PA14_26650 Putative short-chain dehydrogenase, Pseudomonas aeruginosa

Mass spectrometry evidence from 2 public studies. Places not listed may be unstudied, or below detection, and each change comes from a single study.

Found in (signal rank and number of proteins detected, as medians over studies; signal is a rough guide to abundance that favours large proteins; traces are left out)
  cultured cells — #2500 of 3600 (2 studies, 1900 to 3000)

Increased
  24 h carbon starvation (after nitrogen starvation) vs 48 h nitrogen starvation, in Pseudomonas aeruginosa UCBPP-PA14 cells in MOPS minimal medium: 1.7x (n=4)
  nutrient-replete growth vs 48 h nitrogen starvation, in Pseudomonas aeruginosa UCBPP-PA14 cells in MOPS minimal medium: 1.8x (n=4)